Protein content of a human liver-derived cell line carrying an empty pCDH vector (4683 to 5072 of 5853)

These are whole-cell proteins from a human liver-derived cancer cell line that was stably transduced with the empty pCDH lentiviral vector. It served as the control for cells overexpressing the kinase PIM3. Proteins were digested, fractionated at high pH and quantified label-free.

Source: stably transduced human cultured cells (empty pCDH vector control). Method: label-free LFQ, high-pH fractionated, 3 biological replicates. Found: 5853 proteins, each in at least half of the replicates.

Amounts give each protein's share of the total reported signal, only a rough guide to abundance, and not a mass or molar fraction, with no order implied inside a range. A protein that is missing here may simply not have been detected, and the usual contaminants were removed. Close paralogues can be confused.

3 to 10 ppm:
ATP-binding cassette sub-family C member 5 (ABCC5)
Abl interactor 2 (ABI2)
Tyrosine-protein kinase ABL1 (ABL1)
Disintegrin and metalloproteinase domain-containing protein 17 (ADAM17)
AarF domain-containing protein kinase 1 (ADCK1)
2-aminoethanethiol dioxygenase (ADO)
1-acyl-sn-glycerol-3-phosphate acyltransferase epsilon (AGPAT5)
Jouberin (AHI1)
Axin interactor, dorsalization-associated protein (AIDA)
AKT-interacting protein (AKTIP)
Alpha-ketoglutarate-dependent dioxygenase alkB homolog 4 (ALKBH4)
Anaphase-promoting complex subunit 16 (ANAPC16)
AP-1 complex subunit sigma-2 (AP1S2)
Rho guanine nucleotide exchange factor 5 (ARHGEF5)
AT-rich interactive domain-containing protein 4B (ARID4B)
Ankyrin repeat and SOCS box protein 9 (ASB9)
Polyamine-transporting ATPase 13A3 (ATP13A3)
ATP synthase F(0) complex subunit j, mitochondrial (ATP5MJ)
Attractin (ATRN)
Ataxin-3 (ATXN3)
Cell death regulator Aven (AVEN)
N-acetyllactosaminide beta-1,3-N-acetylglucosaminyltransferase 2 (B3GNT2)
B-cell receptor-associated protein 29 (BCAP29)
BET1-like protein (BET1L)
Baculoviral IAP repeat-containing protein 2 (BIRC2)
Biogenesis of lysosome-related organelles complex 1 subunit 3 (BLOC1S3)
Biogenesis of lysosome-related organelles complex 1 subunit 4 (BLOC1S4)
Bisphosphoglycerate mutase (BPGM)
Serine/threonine-protein kinase BRSK2 (BRSK2)
BSD domain-containing protein 1 (BSDC1)
Mitotic checkpoint serine/threonine-protein kinase BUB1 (BUB1)
BUD13 homolog (BUD13)
UPF0688 protein C1orf174 (C1orf174)
UPF0598 protein C8orf82 (C8orf82)
Cell adhesion molecule 4 (CADM4)
Caveolin-1 (CAV1)
CCN family member 2 (CCN2)
Membrane cofactor protein (CD46)
CD99 antigen-like protein 2 (CD99L2)
Cell division cycle protein 20 homolog (CDC20)
CDC42 small effector protein 2 (CDC42SE2)
Centromere protein M (CENPM)
Centrosomal protein of 78 kDa (CEP78)
CGG triplet repeat-binding protein 1 (CGGBP1)
Chromodomain-helicase-DNA-binding protein 2 (CHD2)
Charged multivesicular body protein 3 (CHMP3)
Chondroitin sulfate synthase 2 (CHPF)
Calcium and integrin-binding protein 1 (CIB1)
Cytoskeleton-associated protein 2 (CKAP2)
Dual specificity protein kinase CLK3 (CLK3)
Polyribonucleotide 5'-hydroxyl-kinase Clp1 (CLP1)
C-Maf-inducing protein (CMIP)
Protein canopy homolog 4 (CNPY4)
COMM domain-containing protein 6 (COMMD6)
2-methoxy-6-polyprenyl-1,4-benzoquinol methylase, mitochondrial (COQ5)
Atypical kinase COQ8A, mitochondrial (COQ8A)
Atypical kinase COQ8B, mitochondrial (COQ8B)
Coronin-1A (CORO1A)
Copine-2 (CPNE2)
Death domain-containing protein CRADD (CRADD)
Protein cereblon (CRBN)
Lambda-crystallin homolog (CRYL1)
Homeobox protein cut-like 1 (CUX1)
C-X-C motif chemokine 5 (CXCL5)
Death-associated protein kinase 3 (DAPK3)
DDB1- and CUL4-associated factor 11 (DCAF11)
Dynactin subunit 6 (DCTN6)
Probable ATP-dependent RNA helicase DDX28 (DDX28)
Peroxisomal 2,4-dienoyl-CoA reductase [(3E)-enoyl-CoA-producing] (DECR2)
Sphingolipid delta(4)-desaturase DES1 (DEGS1)
DENN domain-containing protein 4C (DENND4C)
Probable ATP-dependent RNA helicase DHX34 (DHX34)
Disco-interacting protein 2 homolog A (DIP2A)
DnaJ homolog subfamily C member 17 (DNAJC17)
DnaJ homolog subfamily C member 21 (DNAJC21)
Dedicator of cytokinesis protein 4 (DOCK4)
Dedicator of cytokinesis protein 6 (DOCK6)
Ribonuclease 3 (DROSHA)
Sister chromatid cohesion protein DCC1 (DSCC1)
Protein ecdysoneless homolog (ECD)
ER degradation-enhancing alpha-mannosidase-like protein 3 (EDEM3)
RNA polymerase II elongation factor ELL (ELL)
ER membrane protein complex subunit 9 (EMC9)
E1A-binding protein p400 (EP400)
Epoxide hydrolase 4 (EPHX4)
Receptor tyrosine-protein kinase erbB-3 (ERBB3)
Erbin (ERBIN)
ERI1 exoribonuclease 3 (ERI3)
ERBB receptor feedback inhibitor 1 (ERRFI1)
Glycosaminoglycan xylosylkinase (FAM20B)
Protein FAM210B, mitochondrial (FAM210B)
Protein FAM83D (FAM83D)
F-box only protein 6 (FBXO6)
F-box/WD repeat-containing protein 11 (FBXW11)
F-BAR domain only protein 2 (FCHO2)
Fermitin family homolog 1 (FERMT1)
Fasciculation and elongation protein zeta-2 (FEZ2)
Fidgetin-like protein 1 (FIGNL1)
Choline/ethanolamine transporter FLVCR1 (FLVCR1)
Formin-binding protein 4 (FNBP4)
FERM domain-containing protein 8 (FRMD8)
N-acetylgalactosamine-6-sulfatase (GALNS)
Non-lysosomal glucosylceramidase (GBA2)
Ganglioside-induced differentiation-associated protein 1 (GDAP1)
Glutathione hydrolase 7 (GGT7)
ARF GTPase-activating protein GIT1 (GIT1)
Glycosylated lysosomal membrane protein (GLMP)
Ganglioside GM2 activator (GM2A)
Glucocorticoid modulatory element-binding protein 2 (GMEB2)
Geminin (GMNN)
G patch domain-containing protein 1 (GPATCH1)
Glycerophosphocholine phosphodiesterase GPCPD1 (GPCPD1)
Protein GPR107 (GPR107)
Integral membrane protein GPR180 (GPR180)
Protein Aster-A (GRAMD1A)
Gasdermin-D (GSDMD)
Glutathione S-transferase C-terminal domain-containing protein (GSTCD)
Putative GTP-binding protein 6 (GTPBP6)
G2 and S phase-expressed protein 1 (GTSE1)
Translation factor GUF1, mitochondrial (GUF1)
Glucoside xylosyltransferase 1 (GXYLT1)
HAUS augmin-like complex subunit 6 (HAUS6)
Probable E3 ubiquitin-protein ligase HECTD4 (HECTD4)
Homocysteine-responsive endoplasmic reticulum-resident ubiquitin-like domain member 2 protein (HERPUD2)
Protein HEXIM2 (HEXIM2)
Heparan-alpha-glucosaminide N-acetyltransferase (HGSNAT)
Iron-sulfur cluster co-chaperone protein HscB (HSCB)
Heat shock factor protein 1 (HSF1)
Hyccin (HYCC1)
Intraflagellar transport protein 22 homolog (IFT22)
Intraflagellar transport protein 81 homolog (IFT81)
Inositol monophosphatase 2 (IMPA2)
Alpha-internexin (INA)
Integrator complex subunit 15 (INTS15)
Integrator complex subunit 2 (INTS2)
Integrator complex subunit 4 (INTS4)
Integral membrane protein 2C (ITM2C)
Inositol-tetrakisphosphate 1-kinase (ITPK1)
Inositol-trisphosphate 3-kinase A (ITPKA)
KN motif and ankyrin repeat domain-containing protein 2 (KANK2)
Histone acetyltransferase KAT2A (KAT2A)
Histone acetyltransferase KAT7 (KAT7)
Lysine-specific demethylase 3A (KDM3A)
Lysine-specific demethylase 5C (KDM5C)
KH homology domain-containing protein 4 (KHDC4)
Dyslexia-associated protein KIAA0319-like protein (KIAA0319L)
Sickle tail protein homolog (KIAA1217)
Uncharacterized protein KIAA1671 (KIAA1671)
Kinase D-interacting substrate of 220 kDa (KIDINS220)
Kinesin-like protein KIF1C (KIF1C)
Kinesin-like protein KIF3A (KIF3A)
Kinesin-associated protein 3 (KIFAP3)
Krueppel-like factor 16 (KLF16)
Small kinetochore-associated protein (KNSTRN)
LINE-1 retrotransposable element ORF1 protein (L1RE1)
Lethal(3)malignant brain tumor-like protein 3 (L3MBTL3)
Phosphatidate phosphatase LPIN3 (LPIN3)
Leucine-rich repeat-containing protein 42 (LRRC42)
Volume-regulated anion channel subunit LRRC8E (LRRC8E)
LYR motif-containing protein 2 (LYRM2)
Leucine zipper transcription factor-like protein 1 (LZTFL1)
Macoilin (MACO1)
MAD2L1-binding protein (MAD2L1BP)
Membrane-associated guanylate kinase, WW and PDZ domain-containing protein 3 (MAGI3)
Alpha-mannosidase 2 (MAN2A1)
Mitogen-activated protein kinase kinase kinase 4 (MAP3K4)
MAP7 domain-containing protein 1 (MAP7D1)
Serine/threonine-protein kinase greatwall (MASTL)
Mediator of RNA polymerase II transcription subunit 1 (MED1)
Mediator of RNA polymerase II transcription subunit 18 (MED18)
Mediator of RNA polymerase II transcription subunit 22 (MED22)
Mediator of RNA polymerase II transcription subunit 8 (MED8)
Mediator of RNA polymerase II transcription subunit 9 (MED9)
E3 ubiquitin-protein ligase MIB1 (MIB1)
MICAL-like protein 1 (MICALL1)
Protein MIS12 homolog (MIS12)
Mis18-binding protein 1 (MIS18BP1)
Protein ENL (MLLT1)
Corrinoid adenosyltransferase MMAB (MMAB)
Molybdenum cofactor sulfurase (MOCOS)
rRNA methyltransferase 3, mitochondrial (MRM3)
Large ribosomal subunit protein mL52 (MRPL52)
Myocardin-related transcription factor B (MRTFB)
Mitochondrial peptide methionine sulfoxide reductase (MSRA)
Myotubularin-related protein 10 (MTMR10)
Methionine synthase (MTR)
E3 ubiquitin-protein ligase MYCBP2 (MYCBP2)
Unconventional myosin-Vc (MYO5C)
Mitotic-spindle organizing protein 1 (MZT1)
N-alpha-acetyltransferase 16, NatA auxiliary subunit (NAA16)
NAD kinase (NADK)
Condensin-2 complex subunit G2 (NCAPG2)
Protein NCBP2AS2 (NCBP2AS2)
Neurochondrin (NCDN)
Nuclear factor related to kappa-B-binding protein (NFRKB)
Magnesium transporter NIPA1 (NIPA1)
NLR family member X1 (NLRX1)
Nucleoside diphosphate kinase 6 (NME6)
Nucleoside diphosphate kinase homolog 7 (NME7)
Nucleolar MIF4G domain-containing protein 1 (NOM1)
Nuclear receptor subfamily 4immunitygroup A member 1 (NR4A1)
Nuclear receptor-binding factor 2 (NRBF2)
Nurim (NRM)
Histone-lysine N-methyltransferase NSD3 (NSD3)
Non-structural maintenance of chromosomes element 1 homolog (NSMCE1)
Non-structural maintenance of chromosomes element 3 homolog (NSMCE3)
5-cytosine rRNA methyltransferase NSUN4 (NSUN4)
5'-nucleotidase (NT5E)
Endonuclease III-like protein 1 (NTHL1)
NEDD8 ultimate buster 1 (NUB1)
Nucleoporin NUP42 (NUP42)
Outer dense fiber protein 2 (ODF2)
Oxysterol-binding protein-related protein 10 (OSBPL10)
OTU domain-containing protein 5 (OTUD5)
Phosphofurin acidic cluster sorting protein 1 (PACS1)
Alpha-parvin (PARVA)
InaD-like protein (PATJ)
mRNA (2'-O-methyladenosine-N(6)-)-methyltransferase (PCIF1)
Programmed cell death protein 2-like (PDCD2L)
cGMP-inhibited 3',5'-cyclic phosphodiesterase 3A (PDE3A)
[Pyruvate dehydrogenase (acetyl-transferring)] kinase isozyme 1, mitochondrial (PDK1)
Plasmanylethanolamine desaturase 1 (PEDS1)
Peroxisome biogenesis factor 10 (PEX10)
Peroxisomal membrane protein PEX13 (PEX13)
Geranylgeranyl transferase type-1 subunit beta (PGGT1B)
Glucose 1,6-bisphosphate synthase (PGM2L1)
PHD finger protein 10 (PHF10)
Pleckstrin homology-like domain family B member 1 (PHLDB1)
E3 SUMO-protein ligase PIAS1 (PIAS1)
1-phosphatidylinositol 4,5-bisphosphate phosphodiesterase delta-3 (PLCD3)
Pleckstrin homology domain-containing family A member 7 (PLEKHA7)
Phospholipid phosphatase 2 (PLPP2)
Podocalyxin (PODXL)
DNA polymerase beta (POLB)
DNA polymerase delta subunit 4 (POLD4)
DNA polymerase subunit gamma-1 (POLG)
DNA-directed RNA polymerase III subunit RPC5 (POLR3E)
DNA-directed RNA polymerase III subunit RPC6 (POLR3F)
Ribonuclease P protein subunit p29 (POP4)
Pancreatic progenitor cell differentiation and proliferation factor (PPDPF)
Inositol hexakisphosphate and diphosphoinositol-pentakisphosphate kinase 2 (PPIP5K2)
Protoporphyrinogen oxidase (PPOX)
Serine/threonine-protein kinase D2 (PRKD2)
PRKR-interacting protein 1 (PRKRIP1)
Major prion protein (PRNP)
Protein PRR14L (PRR14L)
Protein PRRC2B (PRRC2B)
Pentatricopeptide repeat-containing protein 1, mitochondrial (PTCD1)
Receptor-type tyrosine-protein phosphatase mu (PTPRM)
tRNA pseudouridine(38/39) synthase (PUS3)
PX domain-containing protein kinase-like protein (PXK)
Glutaminyl-peptide cyclotransferase-like protein (QPCTL)
Ras-related protein Rab-2B (RAB2B)
Guanine nucleotide exchange factor for Rab-3A (RAB3IL1)
Rab5 GDP/GTP exchange factor (RABGEF1)
DNA repair protein RAD51 homolog 1 (RAD51)
DNA repair protein RAD51 homolog 3 (RAD51C)
Retinoic acid-induced protein 1 (RAI1)
Ral GTPase-activating protein subunit beta (RALGAPB)
Ras-related protein Rap-2a (RAP2A)
Rap guanine nucleotide exchange factor 2 (RAPGEF2)
Ribonucleoprotein PTB-binding 2 (RAVER2)
Putative RNA-binding protein 15B (RBM15B)
RNA-binding protein 4B (RBM4B)
DNA-binding protein RFX5 (RFX5)
Rhomboid domain-containing protein 2 (RHBDD2)
Rho family-interacting cell polarization regulator 1 (RIPOR1)
E3 ubiquitin-protein ligase RLIM (RLIM)
E3 ubiquitin-protein transferase RMND5A (RMND5A)
E3 ubiquitin-protein ligase RNF169 (RNF169)
RING-box protein 2 (RNF7)
Inactive tyrosine-protein kinase transmembrane receptor ROR1 (ROR1)
Ribonuclease P protein subunit p25-like protein (RPP25L)
Pseudouridylate synthase RPUSD4, mitochondrial (RPUSD4)
RUS family member 1 (RUSF1)
Sterile alpha motif domain-containing protein 1 (SAMD1)
Splicing factor, arginine/serine-rich 19 (SCAF1)
Sodium channel and clathrin linker 1 (SCLT1)
Protein sidekick-2 (SDK2)
Signal peptidase complex catalytic subunit SEC11C (SEC11C)
Selenoprotein M (SELENOM)
Thioredoxin reductase-like selenoprotein T (SELENOT)
Histone-lysine N-methyltransferase SETD1A (SETD1A)
Histone-lysine N-methyltransferase SETD2 (SETD2)
Splicing factor, suppressor of white-apricot homolog (SFSWAP)
SAGA-associated factor 29 (SGF29)
SH3KBP1-binding protein 1 (SHKBP1)
Leucine-rich repeat protein SHOC-2 (SHOC2)
NAD-dependent protein deacetylase sirtuin-1 (SIRT1)
Spindle and kinetochore-associated protein 3 (SKA3)
Ski-like protein (SKIL)
Thiamine transporter 2 (SLC19A3)
Solute carrier family 25 member 32 (SLC25A32)
Solute carrier family 35 member F6 (SLC35F6)
Choline transporter-like protein 1 (SLC44A1)
Proton-coupled folate transporter (SLC46A1)
Electrogenic sodium bicarbonate cotransporter 1 (SLC4A4)
Solute carrier family 67 member A1 (SLC67A1)
Y+L amino acid transporter 2 (SLC7A6)
Pre-mRNA-splicing factor SLU7 (SLU7)
Mothers against decapentaplegic homolog 2 (SMAD2)
Small integral membrane protein 20 (SMIM20)
Smad nuclear-interacting protein 1 (SNIP1)
Sorting nexin-33 (SNX33)
Nuclear autoantigen Sp-100 (SP100)
Spatacsin (SPG11)
RNA polymerase II subunit A C-terminal domain phosphatase SSU72 (SSU72)
STING ER exit protein (STEEP1)
Serine/threonine-protein kinase 10 (STK10)
STE20/SPS1-related proline-alanine-rich protein kinase (STK39)
Syntaxin-17 (STX17)
Synaptogyrin-1 (SYNGR1)
TAF6-like RNA polymerase II p300/CBP-associated factor-associated factor 65 kDa subunit 6L (TAF6L)
Serine/threonine-protein kinase TAO2 (TAOK2)
TBC1 domain family member 2B (TBC1D2B)
TBC1 domain family member 8 (TBC1D8)
Tudor and KH domain-containing protein (TDRKH)
Testis-expressed protein 30 (TEX30)
Transforming growth factor-beta receptor-associated protein 1 (TGFBRAP1)
Threonine synthase-like 1 (THNSL1)
Protein timeless homolog (TIMELESS)
Mitochondrial import inner membrane translocase subunit Tim10 B (TIMM10B)
Mitochondrial import inner membrane translocase subunit Tim17-A (TIMM17A)
Mitochondrial import inner membrane translocase subunit Tim21 (TIMM21)
Mitochondrial import inner membrane translocase subunit Tim22 (TIMM22)
TLC domain-containing protein 4 (TLCD4)
Protein lifeguard 3 (TMBIM1)
Transmembrane and coiled-coil domains protein 1 (TMCC1)
Transmembrane emp24 domain-containing protein 3 (TMED3)
Transmembrane protein 128 (TMEM128)
Transmembrane protein 141 (TMEM141)
Membralin (TMEM259)
Transmembrane protein 87B (TMEM87B)
Transmembrane and ubiquitin-like domain-containing protein 2 (TMUB2)
DNA topoisomerase 3-beta-1 (TOP3B)
Trophoblast glycoprotein (TPBG)
Tumor protein p63-regulated gene 1-like protein (TPRG1L)
Transformer-2 protein homolog alpha (TRA2A)
Trafficking protein particle complex subunit 13 (TRAPPC13)
Trafficking protein particle complex subunit 2-like protein (TRAPPC2L)
Trafficking protein particle complex subunit 5 (TRAPPC5)
Trafficking protein particle complex subunit 8 (TRAPPC8)
E3 ubiquitin-protein ligase TRIM4 (TRIM4)
Triple functional domain protein (TRIO)
tRNA methyltransferase 10 homolog A (TRMT10A)
tRNA:m(4)X modification enzyme TRM13 homolog (TRMT13)
tRNA (uracil-5-)-methyltransferase homolog B (TRMT2B)
Pseudouridylate synthase TRUB2, mitochondrial (TRUB2)
TSC22 domain family protein 4 (TSC22D4)
tRNA-splicing endonuclease subunit Sen54 (TSEN54)
Tetratricopeptide repeat protein 28 (TTC28)
TELO2-interacting protein 2 (TTI2)
Tubulin polyglutamylase TTLL5 (TTLL5)
Alpha-tocopherol transfer protein-like (TTPAL)
Gamma-tubulin complex component 5 (TUBGCP5)
Golgi apparatus membrane protein TVP23 homolog B (TVP23B/TVP23C)
Thioredoxin domain-containing protein 11 (TXNDC11)
S-adenosyl-L-methionine-dependent tRNA 4-demethylwyosine synthase TYW1B (TYW1B)
UDP-N-acetylhexosamine pyrophosphorylase-like protein 1 (UAP1L1)
Ubiquitin-conjugating enzyme E2 H (UBE2H)
RING finger protein unkempt homolog (UNK)
Spermatogenesis-defective protein 39 homolog (VIPAS39)
Vitamin K epoxide reductase complex subunit 1-like protein 1 (VKORC1L1)
Vacuolar ATPase assembly integral membrane protein VMA21 (VMA21)
Vacuolar protein sorting-associated protein 41 homolog (VPS41)
WD repeat-containing protein 37 (WDR37)
GATOR2 complex protein WDR59 (WDR59)
Protein KIBRA (WWC1)
5'-3' exoribonuclease 1 (XRN1)
Protein YAE1 homolog (YAE1)
YEATS domain-containing protein 2 (YEATS2)
YY1-associated protein 1 (YY1AP1/GON4L)
Zinc finger and BTB domain-containing protein 14 (ZBTB14)
Zinc finger CCCH domain-containing protein 7B (ZC3H7B)
Zinc finger CCHC domain-containing protein 9 (ZCCHC9)
AN1-type zinc finger protein 1 (ZFAND1)
AN1-type zinc finger protein 6 (ZFAND6)
mRNA decay activator protein ZFP36L2 (ZFP36L2)
Zinc finger matrin-type protein 2 (ZMAT2)
Zinc finger MYM-type protein 4 (ZMYM4)
Zinc finger protein 143 (ZNF143)
Zinc finger protein 346 (ZNF346)
Zinc finger protein 428 (ZNF428)
Zinc finger protein 687 (ZNF687)
Zinc finger protein 706 (ZNF706)
E3 ubiquitin-protein ligase ZNRF2 (ZNRF2)
Zinc finger SWIM domain-containing protein 8 (ZSWIM8)
Outer kinetochore KNL1 complex subunit ZWINT (ZWINT)
Zinc finger ZZ-type and EF-hand domain-containing protein 1 (ZZEF1)
ZZ-type zinc finger-containing protein 3 (ZZZ3)